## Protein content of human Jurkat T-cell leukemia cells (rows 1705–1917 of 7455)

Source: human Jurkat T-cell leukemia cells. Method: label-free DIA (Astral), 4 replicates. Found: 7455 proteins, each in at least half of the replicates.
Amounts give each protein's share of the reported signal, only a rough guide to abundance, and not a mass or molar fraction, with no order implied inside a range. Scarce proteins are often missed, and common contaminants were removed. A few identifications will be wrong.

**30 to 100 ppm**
gene,protein name
AAMP,Angio-associated migratory cell protein
ACADVL,"Very long-chain specific acyl-CoA dehydrogenase, mitochondrial"
ACSL4,Long-chain-fatty-acid--CoA ligase 4
ADK,Adenosine kinase
AK6,Adenylate kinase isoenzyme 6
AKR1E2,"1,5-anhydro-D-fructose reductase"
ARID1A,AT-rich interactive domain-containing protein 1A
ARL2,ADP-ribosylation factor-like protein 2
ARPC5L,Actin-related protein 2/3 complex subunit 5-like protein
ATP6V1D,V-type proton ATPase subunit D
ATP6V1G1,V-type proton ATPase subunit G 1
BCL11B,B-cell lymphoma/leukemia 11B
BUD23,18S rRNA (guanine-N(7))-methyltransferase
CAB39L,Calcium-binding protein 39-like
CCAR1,Cell division cycle and apoptosis regulator protein 1
CCDC25,Coiled-coil domain-containing protein 25
CCDC33,Coiled-coil domain-containing protein 33
CCDC43,Coiled-coil domain-containing protein 43
CLPB,Mitochondrial disaggregase
CLPX,"ATP-dependent clpX-like chaperone, mitochondrial"
CMSS1,Protein CMSS1
COPG2,Coatomer subunit gamma-2
COPS7B,COP9 signalosome complex subunit 7b
COPS8,COP9 signalosome complex subunit 8
COPZ1,Coatomer subunit zeta-1
CORO7,Coronin-7
CRNKL1,Crooked neck-like protein 1
CSNK1A1,Casein kinase I isoform alpha
CSTF1,Cleavage stimulation factor subunit 1
CUL1,Cullin-1
DAD1,Dolichyl-diphosphooligosaccharide--protein glycosyltransferase subunit DAD1
DCTN3,Dynactin subunit 3
DDX10,Probable ATP-dependent RNA helicase DDX10
DDX50,ATP-dependent RNA helicase DDX50
DDX51,ATP-dependent RNA helicase DDX51
DDX52,Probable ATP-dependent RNA helicase DDX52
DDX54,ATP-dependent RNA helicase DDX54
DECR1,"2,4-dienoyl-CoA reductase [(3E)-enoyl-CoA-producing], mitochondrial"
DHFR,Dihydrofolate reductase
DPM1,Dolichol-phosphate mannosyltransferase subunit 1
DRG2,Developmentally-regulated GTP-binding protein 2
EHD1,EH domain-containing protein 1
EIF2AK2,"Interferon-induced, double-stranded RNA-activated protein kinase"
ENSA,Alpha-endosulfine
ERG28,Ergosterol biosynthetic protein 28 homolog
ERLIN2,Erlin-2
ERP44,Endoplasmic reticulum resident protein 44
ESYT1,Extended synaptotagmin-1
EXOSC2,Exosome complex component RRP4
FAH,Fumarylacetoacetase
FAHD1,"Oxaloacetate tautomerase FAHD1, mitochondrial"
FAM120A,Constitutive coactivator of PPAR-gamma-like protein 1
FBXO22,F-box only protein 22
FOXK1,Forkhead box protein K1
FRG1,Protein FRG1
FUBP3,Far upstream element-binding protein 3
GABPA,GA-binding protein alpha chain
GCSH,"Glycine cleavage system H protein, mitochondrial"
GLUL,Glutamine synthetase
GMFB,Glia maturation factor beta
GTF2E1,General transcription factor IIE subunit 1
GTF2F1,General transcription factor IIF subunit 1
HAX1,HCLS1-associated protein X-1
HEBP1,Heme-binding protein 1
HLA-B,"HLA class I histocompatibility antigen, B alpha chain"
HPF1,Histone PARylation factor 1
HS2ST1,Heparan sulfate 2-O-sulfotransferase 1
HSDL1,Inactive hydroxysteroid dehydrogenase-like protein 1
HSPA4L,Heat shock 70 kDa protein 4L
IDH3B,"Isocitrate dehydrogenase [NAD] subunit beta, mitochondrial"
IMP4,U3 small nucleolar ribonucleoprotein protein IMP4
IMPDH1,Inosine-5'-monophosphate dehydrogenase 1
IPO7,Importin-7
IPO9,Importin-9
IQGAP2,Ras GTPase-activating-like protein IQGAP2
IWS1,Protein IWS1 homolog
JPH1,Junctophilin-1
KIAA1143,Uncharacterized protein KIAA1143
KLC1,Kinesin light chain 1
KLHDC4,Kelch domain-containing protein 4
LCP2,Lymphocyte cytosolic protein 2
LIG3,DNA ligase 3
LIMA1,LIM domain and actin-binding protein 1
LRPAP1,Alpha-2-macroglobulin receptor-associated protein
LSM7,U6 snRNA-associated Sm-like protein LSm7
LYPLA2,Acyl-protein thioesterase 2
LZIC,Protein LZIC
M6PR,Cation-dependent mannose-6-phosphate receptor
MACF1,"Microtubule-actin cross-linking factor 1, isoforms 1/2/3/4/5"
MAK16,Protein MAK16 homolog
MAP1A,Microtubule-associated protein 1A
MCUR1,Mitochondrial calcium uniporter regulator 1
MED6,Mediator of RNA polymerase II transcription subunit 6
METAP2,Methionine aminopeptidase 2
MIS18A,Protein Mis18-alpha
MLEC,Malectin
MOGS,Mannosyl-oligosaccharide glucosidase
MPST,3-mercaptopyruvate sulfurtransferase
MRPL15,Large ribosomal subunit protein uL15m
MRPL27,Large ribosomal subunit protein bL27m
MRPL57,Large ribosomal subunit protein mL63
MRPL9,Large ribosomal subunit protein bL9m
MRPS18A,Large ribosomal subunit protein mL66
MRPS6,Small ribosomal subunit protein bS6m
MTPAP,"Poly(A) RNA polymerase, mitochondrial"
MYO1B,Unconventional myosin-Ib
NCAPD2,Condensin complex subunit 1
NCKAP1L,Nck-associated protein 1-like
NCOA5,Nuclear receptor coactivator 5
NDUFA12,NADH dehydrogenase [ubiquinone] 1 alpha subcomplex subunit 12
NDUFA8,NADH dehydrogenase [ubiquinone] 1 alpha subcomplex subunit 8
NDUFB10,NADH dehydrogenase [ubiquinone] 1 beta subcomplex subunit 10
NDUFS6,"NADH dehydrogenase [ubiquinone] iron-sulfur protein 6, mitochondrial"
NDUFS8,"NADH dehydrogenase [ubiquinone] iron-sulfur protein 8, mitochondrial"
NFKB1,Nuclear factor NF-kappa-B p105 subunit
NFS1,Cysteine desulfurase
NIPSNAP1,Protein NipSnap homolog 1
NLE1,Notchless protein homolog 1
NOL10,Nucleolar protein 10
NOL6,Nucleolar protein 6
NOP10,H/ACA ribonucleoprotein complex subunit 3
NOP14,Nucleolar protein 14
NOSIP,Nitric oxide synthase-interacting protein
NQO2,Ribosyldihydronicotinamide dehydrogenase [quinone]
NT5DC1,5'-nucleotidase domain-containing protein 1
NUDT3,Diphosphoinositol polyphosphate phosphohydrolase 1
NUP35,Nucleoporin NUP35
NUP37,Nucleoporin Nup37
NUP58,Nucleoporin p58/p45
OCIAD1,OCIA domain-containing protein 1
OGFOD2,2-oxoglutarate and iron-dependent oxygenase domain-containing protein 2
OSGEP,tRNA N6-adenosine threonylcarbamoyltransferase
OTUD6B,Deubiquitinase OTUD6B
PCYOX1,Prenylcysteine oxidase 1
PCYT2,Ethanolamine-phosphate cytidylyltransferase
PDE12,"2',5'-phosphodiesterase 12"
PEX11B,Peroxisomal membrane protein 11B
PEX14,Peroxisomal membrane protein PEX14
PFDN4,Prefoldin subunit 4
PFN2,Profilin-2
PGRMC2,Membrane-associated progesterone receptor component 2
PIP4K2A,Phosphatidylinositol 5-phosphate 4-kinase type-2 alpha
POLR1C,DNA-directed RNA polymerases I and III subunit RPAC1
POLR2C,DNA-directed RNA polymerase II subunit RPB3
PPM1A,Protein phosphatase 1A
PPP1R18,Phostensin
PPP4C,Serine/threonine-protein phosphatase 4 catalytic subunit
PPP6R1,Serine/threonine-protein phosphatase 6 regulatory subunit 1
PRCP,Lysosomal Pro-X carboxypeptidase
PRKCB,Protein kinase C beta type
PRP4K,Serine/threonine-protein kinase PRP4 homolog
PSMD9,26S proteasome non-ATPase regulatory subunit 9
PTCD3,Small ribosomal subunit protein mS39
PTMS,Parathymosin
PTPN2,Tyrosine-protein phosphatase non-receptor type 2
RAB11A,Ras-related protein Rab-11A
RANBP3,Ran-binding protein 3
RAVER1,Ribonucleoprotein PTB-binding 1
RBM10,RNA-binding protein 10
RBM12,RNA-binding protein 12
RBM22,Pre-mRNA-splicing factor RBM22
RBM4,RNA-binding protein 4
RCN1,Reticulocalbin-1
RHEB,GTP-binding protein Rheb
RIOX2,Ribosomal oxygenase 2
RNF2,E3 ubiquitin-protein ligase RING2
RPL26L1,Ribosomal protein uL24-like
RPS6KA1,Ribosomal protein S6 kinase alpha-1
RTF1,RNA polymerase-associated protein RTF1 homolog
SAFB2,Scaffold attachment factor B2
SASH3,SAM and SH3 domain-containing protein 3
SATB1,DNA-binding protein SATB1
SCD,Stearoyl-CoA desaturase
SCFD1,Sec1 family domain-containing protein 1
SH3KBP1,SH3 domain-containing kinase-binding protein 1
SLC25A24,Mitochondrial adenyl nucleotide antiporter SLC25A24
SLC39A9,Zinc transporter ZIP9
SMAD2,Mothers against decapentaplegic homolog 2
SMARCC2,SWI/SNF complex subunit SMARCC2
SMNDC1,Survival of motor neuron-related-splicing factor 30
SMYD5,Protein-lysine N-trimethyltransferase SMYD5
SON,Protein SON
SQOR,"Sulfide:quinone oxidoreductase, mitochondrial"
SRSF11,Serine/arginine-rich splicing factor 11
SRSF5,Serine/arginine-rich splicing factor 5
STK39,STE20/SPS1-related proline-alanine-rich protein kinase
STK4,Serine/threonine-protein kinase 4
STOML3,Stomatin-like protein 3
THEM6,Protein THEM6
THOP1,Thimet oligopeptidase
TLR3,Toll-like receptor 3
TM9SF2,Transmembrane 9 superfamily member 2
TM9SF3,Transmembrane 9 superfamily member 3
TMED9,Transmembrane emp24 domain-containing protein 9
TMEM70,"Transmembrane protein 70, mitochondrial"
TMEM97,Sigma intracellular receptor 2
TOR1AIP1,Torsin-1A-interacting protein 1
TP53RK,EKC/KEOPS complex subunit TP53RK
TRMT112,Multifunctional methyltransferase subunit TRM112-like protein
TSR1,Pre-rRNA-processing protein TSR1 homolog
TUBG1/TUBG2,Tubulin gamma-1 chain
UBA5,Ubiquitin-like modifier-activating enzyme 5
UBE2R2,Ubiquitin-conjugating enzyme E2 R2
UBR7,Putative E3 ubiquitin-protein ligase UBR7
UHRF1,E3 ubiquitin-protein ligase UHRF1
UTP20,Small subunit processome component 20 homolog
VPS13C,Intermembrane lipid transfer protein VPS13C
WAPL,Wings apart-like protein homolog
ZC3H11A,Zinc finger CCCH domain-containing protein 11A
ZC3H14,Zinc finger CCCH domain-containing protein 14
ZFR,Zinc finger RNA-binding protein
ZMPSTE24,CAAX prenyl protease 1 homolog
ZRANB2,Zinc finger Ran-binding domain-containing protein 2